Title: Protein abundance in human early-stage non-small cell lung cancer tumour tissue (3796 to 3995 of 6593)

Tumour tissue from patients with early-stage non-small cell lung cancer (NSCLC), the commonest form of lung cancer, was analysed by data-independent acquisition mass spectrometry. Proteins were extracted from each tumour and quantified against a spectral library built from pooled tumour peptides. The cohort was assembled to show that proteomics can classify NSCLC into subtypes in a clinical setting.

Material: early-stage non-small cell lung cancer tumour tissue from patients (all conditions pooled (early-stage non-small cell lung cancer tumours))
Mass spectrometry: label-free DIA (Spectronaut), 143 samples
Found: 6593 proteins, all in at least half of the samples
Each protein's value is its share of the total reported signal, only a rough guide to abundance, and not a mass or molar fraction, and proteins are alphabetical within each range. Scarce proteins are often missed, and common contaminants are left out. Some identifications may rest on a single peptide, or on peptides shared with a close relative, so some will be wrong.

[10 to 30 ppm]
gene name,accession
AARSD1,Q9BTE6
ABCD1,P33897
ABHD16A,O95870
ACTB,P60709
ADA,P00813
ADPGK,Q9BRR6
AGTRAP,Q6RW13
AHDC1,Q5TGY3
AHR,P35869
APOM,O95445
ARHGEF6,Q15052
ARID4A,P29374
ASF1A,Q9Y294
ATP5IF1,Q9UII2
B3GAT3,O94766
BAG1,Q99933
BAG5,Q9UL15
BCAS1,O75363
BYSL,Q13895
C11orf68,Q9H3H3
CABIN1,Q9Y6J0
CAPN8,A6NHC0
CBS,P35520
CCNT1,O60563
CDC27,P30260
CDH5,P33151
CEBPZ,Q03701
CENPC,Q03188
CFDP1,Q9UEE9
CFI,P05156
CHKB,Q9Y259
CIAO3,Q9H6Q4
CLDN5,O00501
CLIC5,Q9NZA1
CMSS1,Q9BQ75
CNOT10,Q9H9A5
COLEC11,Q9BWP8
COMMD10,Q9Y6G5
COQ3,Q9NZJ6
COQ7,Q99807
CPN2,P22792
CRACR2A,Q9BSW2
CSNK1A1,P48729
CTNNBL1,Q8WYA6
CTSD,P07339
CUX1,ENSG00000257923.10
CYB5R2,Q6BCY4
CYFIP2,Q96F07
DAAM1,Q9Y4D1
DDX41,Q9UJV9
DDX46,Q7L014
DHODH,Q02127
DHRS7B,Q6IAN0
DLGAP4,Q9Y2H0
DNASE1L3,Q13609
DNASE2,O00115
DOK2,O60496
DPCD,Q9BVM2
EHD3,Q9NZN3
ELAC2,Q9BQ52
ELP5,Q8TE02
EML1,O00423
EOGT,Q5NDL2
EXOC2,Q96KP1
EXOSC3,Q9NQT5
EXOSC6,Q5RKV6
FAM118B,Q9BPY3
FAP,Q12884
FAS,P25445
FASTKD5,Q7L8L6
FBLIM1,Q8WUP2
FHL5,Q5TD97
G3BP2,Q9UN86
GABARAPL2,P60520
GABPA,Q06546
GAL3ST4,Q96RP7
GGA1,Q9UJY5
GINS2,Q9Y248
GLTP,Q9NZD2
GMEB2,Q9UKD1
GMIP,Q9P107
GTF3C2,Q8WUA4
HEATR3,Q7Z4Q2
HEATR5B,Q9P2D3
HINT3,Q9NQE9
HMOX1,P09601
HOOK3,Q86VS8
ICMT,O60725
IDH3G,P51553
IFIT1,P09914
IFT27,Q9BW83
IGLV3-25,P01717
INPP4A,Q96PE3
INPP5D,Q92835
IRF3,Q14653
LARP4,Q71RC2
LAS1L,Q9Y4W2
LCLAT1,Q6UWP7
LONP2,Q86WA8
LOX,P28300
LRRC17,Q8N6Y2
LSM1,O15116
LSM14A,Q8ND56
LSM14B,Q9BX40
MED23,Q9ULK4
MFGE8,Q08431
MROH1,Q8NDA8
MRPL43,Q8N983
MRPL45,Q9BRJ2
MRPL46,Q9H2W6
MS4A1,P11836
MTHFS,P49914
MTSS1,O43312
NAIP,Q13075
NARS2,Q96I59
NECTIN1,Q15223
NEDD1,Q8NHV4
NEDD4L,Q96PU5
NOL7,Q9UMY1
NRAS,P01111
NRCAM,Q92823
NT5C,Q8TCD5
NUB1,Q9Y5A7
NUDCD3,Q8IVD9
NUP35,Q8NFH5
NXT1,Q9UKK6
OASL,Q15646
OLFM4,Q6UX06
OS9,Q13438
P2RX4,Q99571
PALM,O75781
PDPR,Q8NCN5
PEX11B,O96011
PHKG2,P15735
PHLDB2,Q86SQ0
PI4K2A,Q9BTU6
PITHD1,Q9GZP4
PLBD2,Q8NHP8
PLCG1,P19174
POGLUT3,Q7Z4H8
POLDIP2,Q9Y2S7
PON3,Q15166
PPBP,P02775
PPIP5K2,O43314
PPP1R10,Q96QC0
PPP1R13L,Q8WUF5
PPP2R5E,Q16537
PPWD1,Q96BP3
PRCC,Q92733
PRIM1,P49642
PRKAB1,Q9Y478
PTPN12,Q05209
PTPN9,P43378
PYROXD2,Q8N2H3
RAB3D,O95716
RAB5C,P51148
RASIP1,Q5U651
RBM10,P98175
RBM28,Q9NW13
RBP4,P02753
RETSAT,Q6NUM9
RIOX2,Q8IUF8
RMDN1,Q96DB5
SAP18,O00422
SELENOO,Q9BVL4
SEPTIN1,Q8WYJ6
SIGIRR,Q6IA17
SLAIN2,Q9P270
SLC25A6,P12236
SLC38A10,Q9HBR0
SMTN,P53814
SNCG,O76070
SNRPA,P09012
SPTLC1,O15269
STAT5B,P51692
STS,ENSG00000101846.6
STXBP6,Q8NFX7
SUGP2,Q8IX01
TAF7L,Q5H9L4
TBC1D10A,Q9BXI6
TBC1D5,Q92609
TBC1D9B,Q66K14
TINAGL1,Q9GZM7
TM7SF2,O76062
TMBIM1,Q969X1
TMED8,Q6PL24
TMEM59,Q9BXS4
TMLHE,Q9NVH6
TOE1,Q96GM8
TRIM56,Q9BRZ2
TUFT1,Q9NNX1
UBE2G1,P62253
UBE2Z,Q9H832
UTP3,Q9NQZ2
VPS33B,Q9H267
VPS50,Q96JG6
VPS54,Q9P1Q0
VSNL1,P62760
WDR11,Q9BZH6
WDR48,Q8TAF3